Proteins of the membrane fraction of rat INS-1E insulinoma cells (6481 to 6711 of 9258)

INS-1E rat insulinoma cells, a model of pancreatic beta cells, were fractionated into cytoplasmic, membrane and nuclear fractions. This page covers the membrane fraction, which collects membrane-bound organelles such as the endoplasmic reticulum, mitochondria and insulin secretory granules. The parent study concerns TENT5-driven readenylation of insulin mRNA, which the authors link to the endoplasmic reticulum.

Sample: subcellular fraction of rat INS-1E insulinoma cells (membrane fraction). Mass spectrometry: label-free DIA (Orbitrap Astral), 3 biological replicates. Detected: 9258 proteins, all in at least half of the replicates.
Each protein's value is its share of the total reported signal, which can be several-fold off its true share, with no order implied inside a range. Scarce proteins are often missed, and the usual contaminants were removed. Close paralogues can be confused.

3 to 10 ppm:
Acvr1c Activin receptor type-1C [P70539]
Ajm1 Apical junction component 1 homolog [D3ZTF0]
Alk Tyrosine-protein kinase receptor [A0ABK0LQS7]
Anapc10 Anaphase-promoting complex subunit 10 [A6IYH7]
Araf Serine/threonine-protein kinase A-Raf [P14056]
Arhgap5 Rho GTPase-activating protein 5 [A0A0G2K7N9]
Arhgef17 Rho guanine nucleotide exchange factor 17 [A0A0G2JXT9]
Arsk Arylsulfatase K [Q32KJ2]
Ash1l Histone-lysine N-methyltransferase ASH1L [A0A8I6A1E5]
Asl Argininosuccinate lyase [P20673]
Aspscr1 ASPSCR1 tether for SLC2A4, UBX domain containing [A0A8I5ZMJ8]
Atg2a Autophagy related 2A [A0A8I6A310]
Atg4b Cysteine protease ATG4B [A0A0G2QC33]
Atrip ATR interacting protein [D4A4M3]
Bcar1 Breast cancer anti-estrogen resistance protein 1 [Q63767]
Bicral BICRA like chromatin remodeling complex associated protein [A0A0G2K049]
Bloc1s5 Biogenesis of lysosome-related organelles complex 1 subunit 5 [B2GV52]
Brox BRO1 domain-containing protein BROX [Q4V8K5]
Brpf1 Bromodomain and PHD finger containing, 1 [D4A411]
C2cd2 C2 calcium-dependent domain containing 2 [A6IQH6]
C4h2orf68 Similar to human chromosome 2 open reading frame 68 [A0A8I6AJH9]
C9h2orf88 Small membrane A-kinase anchor protein [A0ABK0LCK5]
Cacna1d Voltage-dependent L-type calcium channel subunit alpha [E9PT50]
Camk1 Calcium/calmodulin-dependent protein kinase type 1 [Q63450]
Camk4 Calcium/calmodulin-dependent protein kinase type IV [P13234]
Carmil2 Capping protein regulator and myosin 1 linker 2 [A0A8I6AF10]
Ccdc127 Coiled-coil domain-containing protein 127 [Q6PEB9]
Ccdc92b Coiled-coil domain containing 92B [A0A8I6AFF9]
Ccnt2 Cyclin T2 [A9CMA7]
Ccser1 Coiled-coil serine-rich protein 1 [D3ZTW6]
Cdca2 Cell division cycle associated 2 [D4ADI8]
Cep135 Centrosomal protein 135 [A0A8I6AQK7]
Chd2 Chromodomain helicase DNA binding protein 2 [A0A8I6GCU8]
Chst10 Carbohydrate sulfotransferase 10 [O54702]
Ciao1 Probable cytosolic iron-sulfur protein assembly protein CIAO1 [Q5M7T1]
Ciz1 CDKN1A interacting zinc finger protein 1 [A0A8I5ZW18]
Cmbl Carboxymethylenebutenolidase homolog [A0A8I5ZMF1]
Cnrip1 CB1 cannabinoid receptor-interacting protein 1 [Q5M7A7]
Cntrl Centriolin [A0A1B0GWU0]
Creb3l2 Cyclic AMP-responsive element-binding protein 3-like protein 2 [Q6QDP7]
Crlf2 Cytokine receptor-like factor 2 [Q8R4S8]
Cspp1 Centrosome and spindle pole associated protein 1 [F1LPI1]
Ctdsp2 protein-serine/threonine phosphatase [A0ABK0LR93]
Cyp4f1 Cytochrome P450 4F1 [P33274]
Ddc Aromatic-L-amino-acid decarboxylase [P14173]
Dis3l DIS3-like exonuclease 1 [Q5U2P0]
Dlgap3 DLG associated protein 3 [G3V7T8]
Dmwd DM1 locus, WD repeat containing [A0ABK0LGX8]
Dna2 DNA replication ATP-dependent helicase/nuclease [A0A8I5ZZI9]
Dpf3 Double PHD fingers 3 [A0A8I6AL27]
Dpy30 Protein dpy-30 homolog [A0ABK0LYC3]
Dscc1 Sister chromatid cohesion protein DCC1 [D4ACA3]
Dvl3 Dishevelled segment polarity protein 3 [D4ADV8]
Eapp E2F-associated phosphoprotein [B5DF09]
Ell Elongation factor for RNA polymerase II [D4A753]
Elmo3 Engulfment and cell motility protein 3 [Q499U2]
Eola2 Endothelium and lymphocyte associated ASCH domain 2 [D3ZPT1]
Ercc6l2 ERCC excision repair 6 like 2 [A0ABK0M9B1]
Esco1 Establishment of sister chromatid cohesion N-acetyltransferase 1 [B2GUX2]
Esrrg Estrogen-related receptor gamma [P62510]
Evi5l Ecotropic viral integration site 5-like [A0A0G2K1A4]
Fabp3 Fatty acid-binding protein, heart [P07483]
Fam110b Protein FAM110B [Q5BJX5]
Fam83d Family with sequence similarity 83, member D [D4ABG0]
Fbxl15 F-box/LRR-repeat protein 15 [D4ABB4]
Fbxo33 F-box protein 33 [A0A8I6ADZ5]
Fbxo45 F-box/SPRY domain-containing protein 1 [A0A8I6AS59]
Fem1b Protein fem-1 homolog B [P0C6P7]
Fgf12 Fibroblast growth factor 12 [P61150]
Fhip2b FHF complex subunit HOOK interacting protein 2B [B5DEJ2]
Filip1 Filamin-A-interacting protein 1 [Q8K4T4]
Fnip2 Folliculin interacting protein 2 [A0A0G2JUW9]
Fras1 Extracellular matrix organizing protein FRAS1 [A0A8I6AIZ0]
Gad1 Glutamate decarboxylase 1 [P18088]
Gcc1 GRIP and coiled-coil domain-containing protein 1 [D3ZPA1]
Gfod1 Gfo/Idh/MocA-like oxidoreductase domain containing 1 [A0ABK0L8X2]
Gga1 Golgi associated, gamma adaptin ear containing, ARF binding protein 1 [A0A8I6GLY6]
Gne Bifunctional UDP-N-acetylglucosamine 2-epimerase/N-acetylmannosamine kinase [O35826]
Gnpda1 Glucosamine-6-phosphate isomerase [A0A8I6AB87]
Gpsm1 G-protein-signaling modulator 1 [Q9R080]
Haspin Serine/threonine-protein kinase haspin [M0RBT0]
Hdac5 Histone deacetylase [A0A8I6G4R8]
Hectd3 E3 ubiquitin-protein ligase HECTD3 [F1LVZ9]
Hecw2 HECT-type E3 ubiquitin transferase [D4ADD3]
Herc4 Probable E3 ubiquitin-protein ligase HERC4 [Q5PQN1]
Hfe Hereditary hemochromatosis protein homolog [O35799]
Hmgcs1 Hydroxymethylglutaryl-CoA synthase, cytoplasmic [P17425]
Hormad2 HORMA domain containing 2 [A0A0G2JU34]
Ifngr1 Interferon gamma receptor 1 [F7FHZ1]
Igfbp5 Insulin-like growth factor-binding protein 5 [P24594]
Il17ra Interleukin 17 receptor A [D4A740]
Inpp5j Phosphatidylinositol 4,5-bisphosphate 5-phosphatase A [Q9JMC1]
Irak1 Interleukin-1 receptor-associated kinase 1 [A0A0G2JYX9]
Irf6 Interferon regulatory factor 6 [D4AAV0]
Jrkl JRK-like [A0ABK0M6V7]
Kank2 KN motif and ankyrin repeat domain-containing protein 2 [D3ZD05]
Kif12 Kinesin-like protein [G3V6Y3]
Kif14 Kinesin-like protein KIF14 [D3ZE01]
Klhdc8b Kelch domain-containing protein 8B [Q5XIA9]
Krcc1 Lysine-rich coiled-coil protein 1 [Q5PPL1]
Kxd1 KxDL motif-containing protein 1 [Q5M853]
Lamtor5 Ragulator complex protein LAMTOR5 [D3ZF11]
LOC134478825 Zinc finger protein 780B [A0ABK0LRD5]
Lztfl1 Leucine zipper transcription factor-like protein 1 [Q562C6]
Mapkap1 Target of rapamycin complex 2 subunit MAPKAP1 [Q6AYF1]
Mapkapk2 non-specific serine/threonine protein kinase [Q80ZF4]
Mb21d2 Nucleotidyltransferase MB21D2 [D4ACS3]
Micall2 MICAL-like 2 [A0A0G2K365]
Mier1 Mesoderm induction early response protein 1 [A0A8I5ZSL3]
Mkrn1 RING-type E3 ubiquitin transferase [A0A0G2QC40]
Mllt10 MLLT10, histone lysine methyltransferase DOT1L cofactor [A0A8I5ZKY6]
Mocs3 Adenylyltransferase and sulfurtransferase MOCS3 [A0ABK0L1R3]
Msantd4 Myb/SANT-like DNA-binding domain-containing protein 4 [Q501L3]
Mtfp1 Mitochondrial fission process protein 1 [A6IKE5]
Mthfsd Methenyltetrahydrofolate synthase domain-containing protein [A0A8I5ZVM1]
Mtmr3 Phosphatidylinositol-3,5-bisphosphate 3-phosphatase MTMR3 [Q5PQT2]
Mtmr6 Phosphatidylinositol-3,5-bisphosphate 3-phosphatase MTMR6 [A0A0G2JXT6]
Mvp Major vault protein [A0A140TAE0]
Myo15b Myosin XVB [D3ZUF0]
Myo6 Unconventional myosin-VI [A0A8I5Y7N7]
Myorg Myogenesis-regulating glycosidase [D4AE63]
Ndst2 [heparan sulfate]-glucosamine N-sulfotransferase [D3ZD62]
Nek1 non-specific serine/threonine protein kinase [D3ZB99]
Nek9 Serine/threonine-protein kinase Nek9 [A0A8I6AQL7]
Nfkbil1 NF-kappa-B inhibitor-like protein 1 [Q8R2H1]
Nfyb Nuclear transcription factor Y subunit beta [P63140]
Nhej1 Non-homologous end-joining factor 1 [Q6AYI4]
Nrbp1 Nuclear receptor-binding protein [A0A8I6GDA0]
Nubp2 Cytosolic Fe-S cluster assembly factor NUBP2 [Q68FS1]
Nudt2 Bis(5'-nucleosyl)-tetraphosphatase [asymmetrical] [Q6PEC0]
Nvl Nuclear VCP-like [A0ABK0LVZ7]
Odad4 Outer dynein arm-docking complex subunit 4 [A0A0G2KAE9]
Ogfod2 2-oxoglutarate and iron-dependent oxygenase domain containing 2 [A0ABK0LFE4]
Ovca2 Esterase OVCA2 [A0ABK0LFP2]
Pacsin1 Protein kinase C and casein kinase substrate in neurons protein 1 [Q9Z0W5]
Pak6 non-specific serine/threonine protein kinase [A0ABK0LCF1]
Pank1 pantothenate kinase [A0A8I5ZUU2]
Pbx2 PBX homeobox 2 [A0ABZ3NN70]
Pcgf6 Polycomb group RING finger protein 6 [Q5XI70]
Pcsk5 Proprotein convertase subtilisin/kexin type 5 [P41413]
Pdcl Phosducin-like protein [Q63737]
Pdcl3 Phosducin-like protein 3 [Q4KLJ8]
Pde1c Phosphodiesterase [A0A8I6AMU0]
Pde4d 3',5'-cyclic-AMP phosphodiesterase 4D [P14270]
Pex10 Peroxisome biogenesis factor 10 [D3ZC81]
Pfdn4 Prefoldin subunit 4 [M0R5N4]
Pfdn5 Prefoldin subunit 5 [F7FF81]
Phf21b PHD finger protein 21B [A0ABK0LLJ6]
Phlpp1 PH domain leucine-rich repeat protein phosphatase 1 [Q9WTR8]
Pip5k1b Phosphatidylinositol 4-phosphate 5-kinase type-1 beta [Q5CZZ9]
Plcg1 1-phosphatidylinositol 4,5-bisphosphate phosphodiesterase gamma [G3V845]
Plekhm1 Pleckstrin homology domain-containing family M member 1 [Q5PQS0]
Plpp7 Inactive phospholipid phosphatase 7 [Q5FVJ3]
Plxnb1 Plexin-B1 [D3ZDX5]
Pnma2 PNMA family member 2 [D4A068]
Pnpo Pyridoxine-5'-phosphate oxidase [O88794]
Polr3d RNA polymerase III subunit D [Q4FZS9]
Ppp1r2 Protein phosphatase inhibitor 2 [P50411]
Prex1 Phosphatidylinositol 3,4,5-trisphosphate-dependent Rac exchanger 1 protein [A0A8I6GLR6]
Prox1 Prospero homeobox 1 [A0A8I6A8R7]
Prss23 Serine protease 23 [Q6AY61]
Psmb8 Proteasome subunit beta type-8 [P28064]
Psph Phosphoserine phosphatase [Q5M819]
Pten Phosphatidylinositol 3,4,5-trisphosphate 3-phosphatase and dual-specificity protein phosphatase PTEN [O54857]
Ptp4a3 Protein tyrosine phosphatase type IVA 3 [B0K032]
Qtrt2 Queuine tRNA-ribosyltransferase accessory subunit 2 [A0A1W2Q6P4]
Rab19 Ras-related protein Rab-19 [Q5M7U5]
Rabgef1 RAB guanine nucleotide exchange factor 1 [A0A8I6ABA8]
Rbm11 RNA binding motif protein 11 [D3ZQ24]
Reps2 RALBP1 associated Eps domain containing 2 [A0A8I6AED1]
Rev3l DNA polymerase zeta catalytic subunit [F1M8G6]
Rflna Refilin A [A0ABK0M354]
Rfng Beta-1,3-N-acetylglucosaminyltransferase [A0A0G2K5T8]
Riox1 Ribosomal oxygenase 1 [D3ZU57]
Rnf114 E3 ubiquitin-protein ligase RNF114 [Q6J2U6]
Rnf14 E3 ubiquitin-protein ligase RNF14 [A6J3F9]
Rnf167 E3 ubiquitin-protein ligase RNF167 [Q5XIL0]
Rnf31 RBR-type E3 ubiquitin transferase [E9PU29]
Rpap1 RNA polymerase II-associated protein 1 [Q3T1I9]
Rtf2 Replication termination factor 2 [Q3T1J8]
Samhd1 Deoxynucleoside triphosphate triphosphohydrolase SAMHD1 [D3Z898]
Sgo2 Shugoshin 2 [A0ABK0LTV4]
Sh3bp1 SH3 domain-binding protein 1 [D3ZFJ3]
Sipa1l1 Signal-induced proliferation-associated 1 like 1 [A0ABK0LGB5]
Slc23a2 Solute carrier family 23 member 2 [Q9WTW8]
Slc44a4 Choline transporter-like protein 4 [Q6MG71]
Slc6a9 Sodium- and chloride-dependent glycine transporter 1 [P28572]
Slc7a6os Solute carrier family 7, member 6 opposite strand [A0ABK0M4M6]
Smim24 Small integral membrane protein 24 [A0ABK0LDZ9]
Smyd3 Histone-lysine N-methyltransferase SMYD3 [Q4V8B9]
Snap23 Synaptosomal-associated protein 23 [O70377]
Ss18l1 Calcium-responsive transcription coactivator [Q91XJ0]
Stk11 Serine/threonine-protein kinase STK11 [D4AE59]
Tbc1d1 TBC1 domain family member 1 [A0A8I5ZMX5]
Tbc1d13 TBC1 domain family member 13 [D4AEG7]
Tceal6 Transcription elongation factor A like 3 [M0RBL8]
Tcf12 Transcription factor 12 [P51514]
Tent4b Terminal nucleotidyltransferase 4B [A0A8I6G9A0]
Tes Testin [Q2LAP6]
Thumpd3 THUMP domain containing 3 [A0A8I6A2Z6]
Tigar Fructose-2,6-bisphosphatase TIGAR [A0A0G2K8S8]
Tkfc Triokinase/FMN cyclase [Q4KLZ6]
Tmem127 Transmembrane protein 127 [A0ABK0LLP6]
Tmem44 Transmembrane protein 44 [D4ADT4]
Traf2 TNF receptor-associated factor [B5DFH7]
Trak2 Trafficking kinesin-binding protein 2 [Q8R2H7]
Tram1l1 Translocating chain-associated membrane protein [A0ABK0LZ70]
Trmt1 tRNA (guanine(26)-N(2))-dimethyltransferase [A0ABK0LJJ9]
Trmt5 tRNA (guanine(37)-N1)-methyltransferase [F1LYK6]
Tspan14 Tetraspanin [D4A0Z1]
Ttc14 Tetratricopeptide repeat domain 14 [D3ZM05]
Ttc5 Tetratricopeptide repeat protein 5 [Q5BK48]
Tubgcp5 Gamma-tubulin complex component [D4A2A9]
Ubr2 E3 ubiquitin-protein ligase [A0A8I5YBG5]
Ung Uracil-DNA glycosylase [A0A8J8YLI4]
Usp31 ubiquitinyl hydrolase 1 [D3ZU27]
Usp47 Ubiquitin carboxyl-terminal hydrolase 47 [F1MAA1]
Vps36 Vacuolar protein-sorting-associated protein 36 [B1H248]
Wdr6 tRNA (34-2'-O)-methyltransferase regulator WDR6 [Q5XFW6]
Wscd1 Sialate:O-sulfotransferase 1 [Q505J3]
Yrdc Threonylcarbamoyl-AMP synthase [Q499R4]
Zc3h6 Zinc finger CCCH type containing 6 [F1LTU5]
Zfp280d Zinc finger protein 280D [A0A0G2JU78]
Zfp358 Zinc finger protein 358 [D3ZRG3]
Zfp446 Zinc finger protein 446 [A0A8I6G8G3]
Zfp608 Zinc finger protein 608 [D3ZNA1]
Zmiz1 Zinc finger, MIZ-type containing 1 [A0A8I5ZU59]
Zng1a Zn regulated GTPase metalloprotein activator 1A [A0A8I6AN13]
Znrf2 E3 ubiquitin-protein ligase ZNRF2 [M0RBD9]
Zswim8 Zinc finger, SWIM-type containing 8 [A0A8I6B124]
Zzef1 Zinc finger ZZ-type and EF-hand domain containing 1 [D3ZG78]